== Atp5po (ATP synthase peripheral stalk subunit OSCP, mitochondrial), Rattus norvegicus [Q06647] ==

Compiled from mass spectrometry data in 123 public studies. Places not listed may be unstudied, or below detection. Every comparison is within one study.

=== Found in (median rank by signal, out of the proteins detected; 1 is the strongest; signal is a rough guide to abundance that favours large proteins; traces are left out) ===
left ventricle	rank 37 of 5400 (1 study)
atrial cardiomyocytes	rank 35 of 4400 (1 study)
left atrium	rank 47 of 5600 (1 study)
kidney tubules	rank 49 of 5900 (1 study)
right atrium	rank 54 of 5700 (1 study)
heart ventricle	rank 38 of 2100 (1 study)
right ventricle	rank 49 of 3200 (2 studies, 47 to 51)
Sertoli cells	rank 58 of 4400 (1 study)
cerebral cortex	rank 62 of 3900 (1 study)
glomerulus	rank 87 of 6200 (1 study)
cardiomyocytes	rank 68 of 3500 (4 studies, 19 to 320)
lateral septum	rank 75 of 3800 (1 study)
kidney	rank 86 of 4000 (6 studies, 45 to 230)
heart left ventricle	rank 76 of 3000 (6 studies, 15 to 99)
heart	rank 65 of 2100 (14 studies, middle half 36 to 78)
cerebellum molecular layer	rank 120 of 5100 (1 study)
cerebellar white matter	rank 120 of 4900 (1 study)
spinal dorsal horn	rank 68 of 1700 (1 study)
medial prefrontal cortex	rank 120 of 4500 (1 study)
skeletal muscle	rank 92 of 2600 (2 studies, 47 to 140)
spermatocytes	rank 120 of 4300 (1 study)
frontal cortex	rank 140 of 5800 (2 studies, 69 to 220)
primary hepatocytes	rank 90 of 2200 (1 study)
primitive heart tube	rank 170 of 7100 (1 study)
muscle	rank 79 of 1400 (1 study)
cochlea	rank 99 of 2000 (1 study)
brain	rank 120 of 3000 (8 studies, middle half 81 to 230)
spermatids	rank 150 of 4200 (1 study)
spinal cord	rank 170 of 5500 (4 studies, 110 to 240)
liver	rank 140 of 3300 (13 studies, middle half 120 to 190)
nucleus accumbens	rank 190 of 5900 (2 studies, 150 to 220)
neocortex	rank 140 of 3300 (1 study)
cultured neuronal cells	rank 210 of 6300 (1 study)
hippocampus	rank 160 of 3800 (10 studies, middle half 120 to 200)
cortical neurons	rank 180 of 3300 (2 studies, 85 to 270)
INS-1E cells	rank 260 of 6300 (2 studies, 80 to 440)
liver microtissues	rank 100 of 880 (1 study)
medial amygdala	rank 240 of 4500 (1 study)
bone marrow mesenchymal stromal cells	rank 310 of 7300 (1 study)
plantaris muscle	rank 120 of 1100 (1 study)
heart primordium	rank 320 of 7200 (1 study)
trigeminal ganglion	rank 270 of 4800 (1 study)
PC12 cells	rank 250 of 3600 (1 study)
tibialis anterior muscle	rank 120 of 640 (1 study)
colon	rank 200 of 1800 (1 study)
INS-1 832/13 cells	rank 270 of 3200 (1 study)
ovary	rank 240 of 2400 (1 study)
prostate	rank 300 of 3900 (1 study)
testis	rank 270 of 3000 (4 studies, 210 to 320)
gastrocnemius muscle	rank 110 of 400 (1 study)
ependymal cells	rank 200 of 1100 (1 study)
NR8383 cells	rank 350 of 3700 (2 studies, 250 to 450)
astrocytes	rank 280 of 2200 (2 studies, 150 to 400)
INS-1 cells	rank 440 of 5000 (1 study)
cardiomyocyte-neuron co-culture	rank 320 of 2500 (1 study)
lung	rank 460 of 5100 (3 studies, 410 to 540)
spleen	rank 370 of 2600 (1 study)
RCS cells	rank 440 of 3400 (1 study)
oligodendrocyte precursor cells	rank 450 of 3400 (1 study)
R28 cells	rank 510 of 4200 (1 study)
cardiac fibroblasts	rank 420 of 2800 (1 study)
visual cortex	rank 360 of 1900 (1 study)
neurointermediate lobe of pituitary	rank 740 of 7400 (2 studies, 650 to 820)
retina	rank 250 of 690 (1 study)
skin	rank 290 of 780 (1 study)
C6 cells	rank 340 of 1100 (2 studies, 100 to 580)
NR8383 macrophages	rank 380 of 1300 (1 study)
submandibular gland	rank 820 of 4700 (1 study)
periodontal ligament	rank 340 of 600 (1 study)
blood	rank 540 of 1400 (1 study)
biotube graft	rank 600 of 1600 (1 study)
thymus	rank 1100 of 3800 (1 study)
urine	rank 1200 of 1900 (1 study)

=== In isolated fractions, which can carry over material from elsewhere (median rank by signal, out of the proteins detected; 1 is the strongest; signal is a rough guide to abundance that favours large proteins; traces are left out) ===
INS-1E cells, membranes	rank 14 of 9300 (1 study)
right ventricle, mitochondria	rank 9 of 2500 (1 study)
hippocampus, synaptosomes	rank 21 of 2100 (1 study)
frontal cortex, synaptosomes	rank 38 of 6700 (1 study)
striatum, membranes	rank 51 of 2400 (1 study)
liver, microsomes	rank 86 of 5400 (1 study)
heart, mitochondria	rank 57 of 790 (1 study)
prefrontal cortex, synaptosomes	rank 140 of 1800 (1 study)
INS-1E cells, nucleus	rank 410 of 9300 (1 study)
cultured neurons, membranes	rank 240 of 2300 (1 study)
hippocampus, synaptoneurosomes	rank 360 of 3800 (1 study)
cardiomyocytes, membranes and myofilaments	rank 240 of 1500 (1 study)
L6 myoblasts, membranes	rank 1700 of 6200 (1 study)

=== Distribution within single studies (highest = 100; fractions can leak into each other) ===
heart 100, skeletal muscle 64, kidney 35, brain 28, down to lung 4
kidney 100, skeletal muscle 64, testis 18, lung 13
kidney 100, brain 79, liver 62, testis 28
fractions of INS-1E cells: membranes 100, whole 38, nucleus 18, cytoplasm 1

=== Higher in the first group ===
angiotumoroid (tumor cells plus microvascular fragments) vs microvascular fragment spheroid — angiotumoroids of primary rat breast tumor cells co-cultured with adipose-derived microvascular fragments in low-attachment culture vs spheroids of rat adipose-derived microvascular fragments grown in low-attachment culture — 1.5-fold (n=4)
7-day myotubes vs undifferentiated myoblasts — membrane-enriched fraction of rat L6 myoblast cell line differentiated into myotubes — 1.6-fold (n=3)

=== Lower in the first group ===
supravalvar aortic stenosis vs sham control, both sedentary — left ventricle myocardium of adult Wistar rats — 1.5-fold (n=10)

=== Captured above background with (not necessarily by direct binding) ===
catalytically inactive Tent5a M1 pull-down vs uninduced control pull-down — anti-HA pull-downs from rat INS-1E cells — 5.5-fold (n=4)
PDE3A1-mCherry pull-down vs mCherry alone — RFP-Trap pull-downs from neonatal rat ventricular myocytes — 2.9-fold (n=3)

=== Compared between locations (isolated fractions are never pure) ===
cardiac fibroblasts vs cardiomyocytes — Rattus norvegicus — 5.6-fold lower (n=3)
defect callus with scaffold vs contralateral bone, diabetic rats, 21 days — femoral bone tissue of rats — 1.6-fold higher (n=4)
cytoplasm vs total lysate — Rattus norvegicus INS-1E cells — 230-fold lower (n=3)
membrane fraction vs total lysate — Rattus norvegicus INS-1E cells — 2.2-fold higher (n=3)
nucleus vs total lysate — Rattus norvegicus INS-1E cells — 2.2-fold lower (n=3)
kidney vs lung — Rattus norvegicus — 8.9-fold higher (n=8, technical repeats)
tubules vs glomeruli, after ex vivo perifusion — Rattus norvegicus — 2.5-fold higher (n=3)
left atrium vs left ventricle — heart tissue of rats — 1.9-fold lower (n=3)
lung vs kidney — Rattus norvegicus — 8-fold lower (n=4)
skeletal muscle vs liver, both fresh frozen — Rattus norvegicus — 2.8-fold higher (n=4)
right atrium vs right ventricle — heart tissue of rats — 1.7-fold lower (n=3)
testis vs liver, both fresh frozen — Rattus norvegicus — 2.6-fold lower (n=4)
testis vs kidney — Rattus norvegicus — 5.3-fold lower (n=4)
testis vs liver — Rattus norvegicus — 2.2-fold lower (n=3)